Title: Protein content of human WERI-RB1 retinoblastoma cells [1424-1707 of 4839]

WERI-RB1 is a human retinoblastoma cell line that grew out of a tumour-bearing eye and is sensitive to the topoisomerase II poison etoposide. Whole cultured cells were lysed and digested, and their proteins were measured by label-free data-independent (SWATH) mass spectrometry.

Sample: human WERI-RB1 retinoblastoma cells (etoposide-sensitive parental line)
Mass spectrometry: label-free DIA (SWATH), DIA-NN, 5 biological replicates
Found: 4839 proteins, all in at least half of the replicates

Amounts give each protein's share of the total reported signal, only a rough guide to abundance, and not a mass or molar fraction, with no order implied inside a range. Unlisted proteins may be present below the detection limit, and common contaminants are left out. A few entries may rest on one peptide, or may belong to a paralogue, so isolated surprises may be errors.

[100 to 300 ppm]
gene	accession
ADISSP	Q9GZN8
AMPD2	Q01433
BAG6	P46379
DYNC1LI2	O43237
GOLGA2	Q08379
GOLPH3	Q9H4A6
KTN1	Q86UP2
MAD2L1	Q13257
MAPK14	Q16539
MRPS23	Q9Y3D9
MRPS6	P82932
NDUFB4	O95168
NMT1	P30419
PDS5A	Q29RF7
RAB14	P61106
REEP5	Q00765
SELENOH	Q8IZQ5
UQCRC2	P22695

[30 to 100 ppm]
gene name	protein id
ACADVL	P49748
ACOT13	Q9NPJ3
ACTR1A	P61163
ADSS2	P30520
AGK	Q53H12
AIFM1	O95831
AK3	Q9UIJ7
AK4	P27144
ALDH4A1	P30038
ALDH9A1	P49189
AMPH	P49418
AP2B1	P63010
APEH	P13798
APOO	Q9BUR5
ARFIP1	P53367
ARID1A	O14497
ARL2BP	Q9Y2Y0
ARPC1A	Q92747
ARPC5	O15511
ASDURF	L0R819
ATAD3A	Q9NVI7
ATP1B1	P05026
ATP6V1D	Q9Y5K8
BAG1	Q99933
BCAS2	O75934
BLOC1S2	Q6QNY1
C11orf98	E9PRG8
C9orf78	Q9NZ63
CAAP1	Q9H8G2
CADM1	Q9BY67
CASP3	P42574
CASP6	P55212
CBFB	Q13951
CCDC47	Q96A33
CD276	Q5ZPR3
CDC42	P60953
CENPV	Q7Z7K6
CHCHD4	Q8N4Q1
CHERP	Q8IWX8
CHLSN	Q9BRJ6
CLYBL	Q8N0X4
COA3	Q9Y2R0
COPG2/COPG1	Q9UBF2
COPS4	Q9BT78
COPZ1	P61923
CPNE1	Q99829
CPSF1	Q10570
CPSF7	Q8N684
CREB1	P16220
CREBZF	Q9NS37
CRK	P46108
CRYZ	Q08257
CSDE1	O75534
CTNNA1/CTNNA2	P35221
CTPS2	Q9NRF8
CYB5R1	Q9UHQ9
DIABLO	Q9NR28
DKC1	O60832
DNAJB8/DNAJB6/DNAJB2	Q8NHS0
EIF1AD	Q8N9N8
EIF3E	P60228
EIF3H	O15372
EIF3M	Q7L2H7
EIF5B	O60841
ELOC	Q15369
FAF1	Q9UNN5
FAF2	Q96CS3
FAM162A	Q96A26
FARSA	Q9Y285
FLYWCH1/FLYWCH2	Q4VC44
FTO	Q9C0B1
FXR2	P51116
GNAO1	P09471
GNB1	P62873
GNB2/GNB1/GNB4	P62879
GNPDA2/GNPDA1	Q8TDQ7
GPS1	Q13098
GTF2F2	P13984
GUK1	Q16774
H1-4	P10412
HAX1	O00165
HDHD5	Q9BXW7
HIBCH	Q6NVY1
HK2	P52789
HPF1	Q9NWY4
HSDL2	Q6YN16
HSPA12A	O43301
HSPA13	P48723
HSPA14	Q0VDF9
HSPBP1	Q9NZL4
IAH1	Q2TAA2
IDI1	Q13907
IMPDH1/IMPDH2	P20839
INIP	Q9NRY2
ISY1	Q9ULR0
ITGB1	P05556
JMJD6	Q6NYC1
KDM1A	O60341
KHDRBS3	O75525
KIF1A	Q12756
KIF2A	O00139
KRAS/NRAS	P01116
LAMTOR3	Q9UHA4
LANCL1	O43813
LAP3	P28838
LARP7	Q4G0J3
LARS1	Q9P2J5
LEO1	Q8WVC0
LRPAP1	P30533
LSM14A	Q8ND56
LSM14B	Q9BX40
MAPK3	P27361
MAPT	P10636
MAX	P61244
MMUT	P22033
MOB1B/MOB1A	Q7L9L4
MPST	P25325
MRE11	P49959
MRGBP	Q9NV56
MRPL40	Q9NQ50
MRPL41	Q8IXM3
MRPL50	Q8N5N7
MRPS16	Q9Y3D3
MRPS7	Q9Y2R9
MRRF	Q96E11
MT-ATP6	P00846
NAA50	Q9GZZ1
NAGK	Q9UJ70
NAPB	Q9H115
NCAM1	P13591
NDUFA13	Q9P0J0
NDUFA9	Q16795
NDUFAF4	Q9P032
NDUFB3	O43676
NDUFB6	O95139
NDUFB9	Q9Y6M9
NEUROD6/NEUROD4	Q96NK8
NIPSNAP3B/NIPSNAP3A	Q9BS92
NIT1	Q86X76
NOC2L	Q9Y3T9
NOP2	P46087
NPC2	P61916
NPLOC4	Q8TAT6
NSDHL	Q15738
NUBP2	Q9Y5Y2
NUDT11/NUDT3/NUDT4B/…	Q96G61
NUP153	P49790
NUP35	Q8NFH5
NUP54	Q7Z3B4
NUP85	Q9BW27
NUSAP1	Q9BXS6
PACSIN2	Q9UNF0
PAIP1	Q9H074
PALM	O75781
PBK	Q96KB5
PBXIP1	Q96AQ6
PCCA	P05165
PDHX	O00330
PELP1	Q8IZL8
PFAS	O15067
PHC2	Q8IXK0
PHPT1	Q9NRX4
PITPNB	P48739
PNPT1	Q8TCS8
PODXL	O00592
POLDIP3	Q9BY77
POLR1C	O15160
POLR1D	P0DPB6
POLR2D	O15514
POLR2I	P36954
PPM1A/PPM1B	P35813
PPP1R12A	O14974
PPP1R2	P41236
PPP3R1	P63098
PPP5C	P53041
PRCC	Q92733
PROCR	Q9UNN8
PRP4K	Q13523
PRPF38A	Q8NAV1
PRPF8	Q6P2Q9
PRPS1	P60891
PSMB3	P49720
PSMD14	O00487
PUDP	Q08623
PUM2/PUM1	Q8TB72
QARS1	P47897
QNG1	Q5T6V5
RAB3D/RAB3A	O95716
RAB5C	P51148
RAB6A	P20340
RBM10	P98175
RBM26	Q5T8P6
RBX1	P62877
RFC3	P40938
RHOQ/RAC1/RHOJ/…	P17081
RIC8A	Q9NPQ8
RPN2	P04844
RPS23	P62266
RRP1	P56182
RRS1	Q15050
RSF1	Q96T23
RSRC2	Q7L4I2
SAMM50	Q9Y512
SEC13	P55735
SEC23A	Q15436
SEC31A	O94979
SEC63	Q9UGP8
SERF2	P84101
SERPINB7	O75635
SFXN3	Q9BWM7
SH3GL1	Q99961
SLC25A11	Q02978
SLC4A1AP	Q9BWU0
SMU1	Q2TAY7
SNAP29	O95721
SNX12	Q9UMY4
SPCS1	Q9Y6A9
SPCS3	P61009
SPR	P35270
SRP54	P61011
STAU1	O95793
STK39	Q9UEW8
SUCLG1	P53597
SUPT6H	Q7KZ85
SURF4	O15260
TBCD	Q9BTW9
TFRC	P02786
THOC3	Q96J01
TIA1	P31483
TIGAR	Q9NQ88
TLN2/TLN1	Q9Y4G6
TMA16	Q96EY4
TMX4	Q9H1E5
TNPO2	O14787
TOR1AIP1	Q5JTV8
TPP1	O14773
TPX2	Q9ULW0
TSFM	P43897
TSN	Q15631
TSSC4	Q9Y5U2
TTLL12	Q14166
UBE2O	Q9C0C9
UBE2Q1	Q7Z7E8
UBFD1	O14562
UBL5	Q9BZL1
UCHL3	P15374
UCHL5	Q9Y5K5
UCK1/UCK2	Q9HA47
UFD1	Q92890
UFM1	P61960
UGGT1	Q9NYU2
UGP2	Q16851
UNC119B/UNC119	A6NIH7
URM1	Q9BTM9
USP7	Q93009
UTP14A	Q9BVJ6
VPS26B	Q4G0F5
VTA1	Q9NP79
WDR77	Q9BQA1
XRN2	Q9H0D6
YLPM1	P49750
ZC3H4	Q9UPT8
ZMAT2	Q96NC0
ZNF219	Q9P2Y4
ZNF512	Q96ME7
ZNRD2	O60232